**rpsI – Small ribosomal subunit protein uS9 in Yersinia pestis**

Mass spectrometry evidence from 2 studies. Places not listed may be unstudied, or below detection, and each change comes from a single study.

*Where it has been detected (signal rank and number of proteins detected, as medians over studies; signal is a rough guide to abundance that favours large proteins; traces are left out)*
- cultured cells  #29 of 1600 (1 study)
- flea proventriculus (Yersinia pestis with Xenopsylla cheopis)  #120 of 1300 (1 study)

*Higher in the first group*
- Yersinia pestis KIM10+ grown in LB broth at 37 °C to mid-exponential phase; hdfR deletion vs wild type, grown at 37 °C: 1.8x (n=5)